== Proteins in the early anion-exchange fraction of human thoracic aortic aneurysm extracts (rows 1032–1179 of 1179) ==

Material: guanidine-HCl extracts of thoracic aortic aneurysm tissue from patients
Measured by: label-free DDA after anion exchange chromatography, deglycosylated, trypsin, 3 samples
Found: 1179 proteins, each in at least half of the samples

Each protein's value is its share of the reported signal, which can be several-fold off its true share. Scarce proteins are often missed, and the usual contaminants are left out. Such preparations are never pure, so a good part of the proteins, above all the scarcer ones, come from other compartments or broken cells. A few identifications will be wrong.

rank	gene	protein_id	protein_name	share (ppm)	seen_in	usual_location
1032	GOT2	P00505	Aspartate aminotransferase, mitochondrial	3.9	3/3	mitochondrion and cell membrane
1033	MPO	P05164	Myeloperoxidase	3.9	2/3	lysosome
1034	FN3KRP	Q9HA64	Ketosamine-3-kinase	3.9	3/3	
1035	PAM	P19021	Peptidyl-glycine alpha-amidating monooxygenase	3.9	2/3	cytoplasmic vesicle and secretory vesicle membrane
1036	ACAT1	P24752	Acetyl-CoA acetyltransferase, mitochondrial	3.9	2/3	mitochondrion
1037	TMED10	P49755	Transmembrane emp24 domain-containing protein 10	3.9	3/3	endoplasmic reticulum and Golgi
1038	HADHB	P55084	Trifunctional enzyme subunit beta, mitochondrial	3.9	3/3	mitochondrion and endoplasmic reticulum
1039	RPS8	P62241	Small ribosomal subunit protein eS8	3.8	2/3	cytoplasm and membrane
1040	ARHGEF17	Q96PE2	Rho guanine nucleotide exchange factor 17	3.7	3/3	
1041	VASP	P50552	Vasodilator-stimulated phosphoprotein	3.7	2/3	cytoplasm and cytoskeleton
1042	SBSPON	Q8IVN8	Somatomedin-B and thrombospondin type-1 domain-containing protein	3.7	2/3	secreted and extracellular space
1043	ATP6V0D1	P61421	V-type proton ATPase subunit d 1	3.7	2/3	membrane and lysosome
1044	NRP1	O14786	Neuropilin-1	3.7	3/3	secreted and mitochondrion
1045	RCN2	Q14257	Reticulocalbin-2	3.6	2/3	endoplasmic reticulum
1046	G3BP2	Q9UN86	Ras GTPase-activating protein-binding protein 2	3.6	3/3	cytoplasm and stress granule
1047	RPS12	P25398	Small ribosomal subunit protein eS12	3.6	2/3	cytoplasm and nucleus
1048	DDX1	Q92499	ATP-dependent RNA helicase DDX1	3.5	3/3	nucleus and cytoplasm
1049	RPS21	P63220	Small ribosomal subunit protein eS21	3.5	2/3	cytoplasm and cytosol
1050	SUSD2	Q9UGT4	Sushi domain-containing protein 2	3.5	2/3	cell membrane
1051	BANF1	O75531	Barrier-to-autointegration factor	3.5	2/3	nucleus and chromosome
1052	BPGM	P07738	Bisphosphoglycerate mutase	3.5	2/3	
1053	SEPTIN9	Q9UHD8	Septin-9	3.4	3/3	cytoplasm and cytoskeleton
1054	TRIM28	Q13263	Transcription intermediary factor 1-beta	3.4	3/3	nucleus
1055	GBE1	Q04446	1,4-alpha-glucan-branching enzyme	3.4	3/3	
1056	BAG3	O95817	BAG family molecular chaperone regulator 3	3.4	3/3	nucleus and cytoplasm
1057	TXNDC17	Q9BRA2	Thioredoxin domain-containing protein 17	3.4	2/3	cytoplasm
1058	IPO7	O95373	Importin-7	3.3	2/3	cytoplasm and nucleus
1059	FHL5	Q5TD97	Four and a half LIM domains protein 5	3.3	3/3	nucleus
1060	KTN1	Q86UP2	Kinectin	3.3	3/3	endoplasmic reticulum
1061	MRC2	Q9UBG0	C-type mannose receptor 2	3.3	3/3	membrane
1062	SDCBP	O00560	Syntenin-1	3.3	2/3	cell junction and focal adhesion
1063	RARRES2	Q99969	Retinoic acid receptor responder protein 2	3.3	2/3	secreted
1064	UQCRC2	P22695	Cytochrome b-c1 complex subunit 2, mitochondrial	3.3	2/3	mitochondrion
1065	HNRNPA0	Q13151	Heterogeneous nuclear ribonucleoprotein A0	3.2	2/3	nucleus
1066	LAMP2	P13473	Lysosome-associated membrane glycoprotein 2	3.2	3/3	lysosome and endosome membrane
1067	IRGQ	Q8WZA9	Immunity-related GTPase family Q protein	3.2	3/3	lysosome and cytoplasmic vesicle
1068	RPS7	P62081	Small ribosomal subunit protein eS7	3.2	2/3	cytoplasm and cytoskeleton
1069	COL16A1	Q07092	Collagen alpha-1(XVI) chain	3.2	3/3	secreted and extracellular space
1070	DNM2	P50570	Dynamin-2	3.2	2/3	cytoplasm and cytoskeleton
1071	IGKV2-24/IGKV2D-24	A0A0C4DH68	Immunoglobulin kappa variable 2-24	3.1	2/3	secreted and cell membrane
1072	ISYNA1	Q9NPH2	Inositol-3-phosphate synthase 1	3.1	2/3	cytoplasm
1073	RPS10	P46783	Small ribosomal subunit protein eS10	3	3/3	cytoplasm and nucleus
1074	APOD	P05090	Apolipoprotein D	3	2/3	secreted
1075	PDHA1	P08559	Pyruvate dehydrogenase E1 component subunit alpha, somatic form, mitochondrial	3	3/3	mitochondrion
1076	GATD3	P0DPI2	Glutamine amidotransferase-like class 1 domain-containing protein 3, mitochondrial	3	2/3	mitochondrion
1077	GPC4	O75487	Glypican-4	3	2/3	cell membrane and secreted
1078	NCAM1	P13591	Neural cell adhesion molecule 1	3	2/3	cell membrane and secreted
1079	TMEM43	Q9BTV4	Transmembrane protein 43	2.9	2/3	endoplasmic reticulum and nucleus
1080	CFI	P05156	Complement factor I	2.9	3/3	secreted and extracellular space
1081	HNRNPM	P52272	Heterogeneous nuclear ribonucleoprotein M	2.9	2/3	nucleus and nucleolus
1082	UQCRFS1/UQCRFS1P1	P47985	Cytochrome b-c1 complex subunit Rieske, mitochondrial	2.9	2/3	mitochondrion
1083	CIRBP	Q14011	Cold-inducible RNA-binding protein	2.9	2/3	nucleus and nucleoplasm
1084	SSB	P05455	Lupus La protein	2.9	3/3	nucleus
1085	PODN	Q7Z5L7	Podocan	2.8	2/3	secreted and extracellular space
1086	LSP1	P33241	Lymphocyte-specific protein 1	2.8	2/3	cell membrane
1087	PPM1F	P49593	Protein phosphatase 1F	2.8	2/3	
1088	LEFTY2	O00292	Left-right determination factor 2	2.8	2/3	secreted
1089	MRTFB	Q9ULH7	Myocardin-related transcription factor B	2.8	2/3	nucleus
1090	COPA	P53621	Coatomer subunit alpha	2.8	3/3	cytoplasm and Golgi
1091	PSMB5	P28074	Proteasome subunit beta type-5	2.7	3/3	cytoplasm and nucleus
1092	LCN2	P80188	Neutrophil gelatinase-associated lipocalin	2.7	2/3	secreted and cytoplasmic granule lumen
1093	RPL10/RPL10L	P27635	Large ribosomal subunit protein uL16	2.7	2/3	cytoplasm
1094	HNRNPR	O43390	Heterogeneous nuclear ribonucleoprotein R	2.7	3/3	nucleus and microsome
1095	AARS1	P49588	Alanine--tRNA ligase, cytoplasmic	2.7	2/3	cytoplasm and nucleus
1096	SDHA	P31040	Succinate dehydrogenase [ubiquinone] flavoprotein subunit, mitochondrial	2.7	2/3	mitochondrion
1097	SNX6	Q9UNH7	Sorting nexin-6	2.7	2/3	early endosome and early endosome membrane
1098	APRT	P07741	Adenine phosphoribosyltransferase	2.6	3/3	cytoplasm
1099	ME1	P48163	NADP-dependent malic enzyme	2.6	3/3	cytoplasm
1100	S100A10	P60903	Protein S100-A10	2.5	2/3	
1101	RPL3	P39023	Large ribosomal subunit protein uL3	2.5	3/3	nucleus and nucleolus
1102	UNC45A	Q9H3U1	Protein unc-45 homolog A	2.5	3/3	cytoplasm and perinuclear region
1103	TMED2	Q15363	Transmembrane emp24 domain-containing protein 2	2.5	3/3	cytoplasmic vesicle membrane and cytoplasmic vesicle
1104	SEPTIN10	Q9P0V9	Septin-10	2.5	2/3	cytoplasm and cytoskeleton
1105	LAMP1	P11279	Lysosome-associated membrane glycoprotein 1	2.5	3/3	lysosome and endosome membrane
1106	ACO1	P21399	Cytoplasmic aconitate hydratase	2.4	2/3	cytoplasm and cytosol
1107	ADSS1	Q8N142	Adenylosuccinate synthetase isozyme 1	2.4	3/3	cytoplasm
1108	SH3GLB1	Q9Y371	Endophilin-B1	2.4	3/3	cytoplasm and Golgi
1109	LHPP	Q9H008	Phospholysine phosphohistidine inorganic pyrophosphate phosphatase	2.4	2/3	cytoplasm and nucleus
1110	G3BP1	Q13283	Ras GTPase-activating protein-binding protein 1	2.3	3/3	cytoplasm and cytosol
1111	FCGBP	Q9Y6R7	IgGFc-binding protein	2.3	2/3	secreted
1112	ARF4	P18085	ADP-ribosylation factor 4	2.3	2/3	Golgi and membrane
1113	CLEC3B	P05452	Tetranectin	2.2	3/3	secreted
1114	NPLOC4	Q8TAT6	Nuclear protein localization protein 4 homolog	2.2	3/3	cytoplasm and cytosol
1115	GFUS	Q13630	GDP-L-fucose synthase	2.2	2/3	
1116	CLTB	P09497	Clathrin light chain B	2.2	3/3	cytoplasmic vesicle membrane and membrane
1117	HNRNPH2	P55795	Heterogeneous nuclear ribonucleoprotein H2	2.2	3/3	nucleus and nucleoplasm
1118	OXR1	Q8N573	Oxidation resistance protein 1	2.2	2/3	mitochondrion
1119	ZPR1	O75312	Zinc finger protein ZPR1	2.2	2/3	nucleus and nucleolus
1120	PSMB1	P20618	Proteasome subunit beta type-1	2.2	2/3	cytoplasm and nucleus
1121	AP2A2	O94973	AP-2 complex subunit alpha-2	2.2	2/3	cell membrane and membrane
1122	DYNC1H1	Q14204	Cytoplasmic dynein 1 heavy chain 1	2.1	2/3	cytoplasm and cytoskeleton
1123	AKR1B1	P15121	Aldo-keto reductase family 1 member B1	2.1	2/3	cytoplasm
1124	NONO	Q15233	Non-POU domain-containing octamer-binding protein	2.1	2/3	nucleus and nucleolus
1125	IL34	Q6ZMJ4	Interleukin-34	2.1	3/3	secreted
1126	PPP2R2A/PPP2R2D	P63151	Serine/threonine-protein phosphatase 2A 55 kDa regulatory subunit B alpha isoform	2.1	3/3	
1127	GYG1	P46976	Glycogenin-1	2	2/3	cytoplasm and nucleus
1128	VAMP3/VAMP2	Q15836	Vesicle-associated membrane protein 3	2	2/3	early endosome membrane and recycling endosome membrane
1129	TMT1A	Q9H8H3	Thiol S-methyltransferase TMT1A	2	2/3	lipid droplet and endoplasmic reticulum
1130	PSME2	Q9UL46	Proteasome activator complex subunit 2	2	2/3	
1131	MARCKS	P29966	Myristoylated alanine-rich C-kinase substrate	2	3/3	cell membrane and cytoplasm
1132	PBXIP1	Q96AQ6	Pre-B-cell leukemia transcription factor-interacting protein 1	2	2/3	cytoplasm and cytoskeleton
1133	LAMB1	P07942	Laminin subunit beta-1	1.9	3/3	secreted and extracellular space
1134	GARS1	P41250	Glycine--tRNA ligase	1.9	3/3	cytoplasm and cell projection
1135	RPL21	P46778	Large ribosomal subunit protein eL21	1.9	2/3	cytoplasm and cytosol
1136	PSMC4	P43686	26S proteasome regulatory subunit 6B	1.8	2/3	cytoplasm and nucleus
1137	RPL5	P46777	Large ribosomal subunit protein uL18	1.8	2/3	cytoplasm and nucleus
1138	PTBP1	P26599	Polypyrimidine tract-binding protein 1	1.8	2/3	nucleus
1139	UBE2M	P61081	NEDD8-conjugating enzyme Ubc12	1.7	2/3	
1140	CD59	P13987	CD59 glycoprotein	1.7	3/3	cell membrane and secreted
1141	CRK	P46108	Adapter molecule crk	1.7	2/3	cytoplasm and cell membrane
1142	COPB2	P35606	Coatomer subunit beta'	1.7	2/3	cytoplasm and cytosol
1143	RPL18A	Q02543	Large ribosomal subunit protein eL20	1.7	2/3	cytoplasm
1144	SPAG9	O60271	C-Jun-amino-terminal kinase-interacting protein 4	1.7	2/3	cytoplasm and perinuclear region
1145	RPS2	P15880	Small ribosomal subunit protein uS5	1.6	3/3	cytoplasm and nucleus
1146	PSMD12	O00232	26S proteasome non-ATPase regulatory subunit 12	1.6	3/3	
1147	IDH3A	P50213	Isocitrate dehydrogenase [NAD] subunit alpha, mitochondrial	1.5	2/3	mitochondrion
1148	GNPDA1/GNPDA2	P46926	Glucosamine-6-phosphate deaminase 1	1.5	2/3	cytoplasm
1149	SYNE1	Q8NF91	Nesprin-1	1.4	2/3	nucleus and cytoplasm
1150	ATP5PO	P48047	ATP synthase peripheral stalk subunit OSCP, mitochondrial	1.3	2/3	mitochondrion
1151	GPD1L	Q8N335	Glycerol-3-phosphate dehydrogenase 1-like protein	1.3	2/3	cytoplasm
1152	FUS	P35637	RNA-binding protein FUS	1.3	2/3	nucleus
1153	ANGPTL2/ANGPTL1	Q9UKU9	Angiopoietin-related protein 2	1.2	2/3	secreted
1154	HDAC1	Q13547	Histone deacetylase 1	1.2	2/3	nucleus
1155	APLP2	Q06481	Amyloid beta precursor like protein 2	1.1	2/3	cell membrane and nucleus
1156	PSMA1	P25786	Proteasome subunit alpha type-1	1.1	2/3	cytoplasm and nucleus
1157	KRAS/HRAS/NRAS	P01116	GTPase KRas	1.1	2/3	cell membrane and endomembrane system
1158	TYMP	P19971	Thymidine phosphorylase	1.1	3/3	
1159	APEX1	P27695	DNA repair nuclease/redox regulator APEX1	1.1	2/3	nucleus and nucleolus
1160	ROCK2	O75116	Rho-associated protein kinase 2	1.1	3/3	cytoplasm and cell membrane
1161	F8	P00451	Coagulation factor VIII	1	3/3	secreted and extracellular space
1162	SNX12/SNX3	Q9UMY4	Sorting nexin-12	1	2/3	membrane
1163	CMPK1	P30085	UMP-CMP kinase	0.95	3/3	nucleus and cytoplasm
1164	WARS1	P23381	Tryptophan--tRNA ligase, cytoplasmic	0.93	2/3	cytoplasm
1165	CCDC47	Q96A33	PAT complex subunit CCDC47	0.87	2/3	endoplasmic reticulum and rough endoplasmic reticulum membrane
1166	PSME1	Q06323	Proteasome activator complex subunit 1	0.86	2/3	
1167	IST1	P53990	IST1 homolog	0.83	2/3	cytoplasmic vesicle and cytoplasm
1168	UFL1	O94874	E3 UFM1-protein ligase 1	0.73	3/3	endoplasmic reticulum and cytoplasm
1169	B2M	P61769	Beta-2-microglobulin	0.72	2/3	secreted and cell surface
1170	PURB	Q96QR8	Transcriptional regulator protein Pur-beta	0.7	3/3	nucleus
1171	APOOL	Q6UXV4	MICOS complex subunit MIC27	0.7	3/3	mitochondrion
1172	AGRN	O00468	Agrin	0.65	2/3	secreted and extracellular space
1173	REEP5	Q00765	Receptor expression-enhancing protein 5	0.57	3/3	endoplasmic reticulum and sarcoplasmic reticulum membrane
1174	PSMD5	Q16401	26S proteasome non-ATPase regulatory subunit 5	0.55	3/3	
1175	PSMC1	P62191	26S proteasome regulatory subunit 4	0.53	2/3	cytoplasm and nucleus
1176	KIF1C/KIF13B/KIF1A/…	O43896	Kinesin-like protein KIF1C	0.44	2/3	cytoplasm and cytoskeleton
1177	OXCT1	P55809	Succinyl-CoA:3-ketoacid coenzyme A transferase 1, mitochondrial	0.39	2/3	mitochondrion
1178	CDC42BPB	Q9Y5S2	Serine/threonine-protein kinase MRCK beta	0.39	2/3	cytoplasm and cell membrane
1179	USP15	Q9Y4E8	Ubiquitin carboxyl-terminal hydrolase 15	0.38	2/3	cytoplasm and nucleus